== PHKG2 (phosphorylase kinase) in Sus scrofa ==

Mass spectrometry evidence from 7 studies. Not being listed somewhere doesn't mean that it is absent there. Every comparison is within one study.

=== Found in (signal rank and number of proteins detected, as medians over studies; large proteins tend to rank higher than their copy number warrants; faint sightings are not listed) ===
* pituitary gland [no. 2400 of 6400 (1 study)]
* liver [no. 2700 of 5600 (1 study)]
* endometrium [no. 3200 of 5100 (1 study)]
* anterior pituitary cells [no. 3600 of 6400 (1 study)]
* pancreatic ductal organoids [no. 4200 of 8300 (1 study)]
* lung [no. 4300 of 6100 (1 study)]
* pancreas [no. 4600 of 6900 (1 study)]